**LOC100820337 (CobW C-terminal domain-containing protein) in Glycine max**

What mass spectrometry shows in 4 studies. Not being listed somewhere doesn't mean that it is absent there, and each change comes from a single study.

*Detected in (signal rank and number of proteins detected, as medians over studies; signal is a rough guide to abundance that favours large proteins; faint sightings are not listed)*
leaf  rank 680 of 4500 (2 studies, 480 to 880)
alternative protein food  rank 2000 of 4300 (1 study)
root  rank 3300 of 5500 (1 study)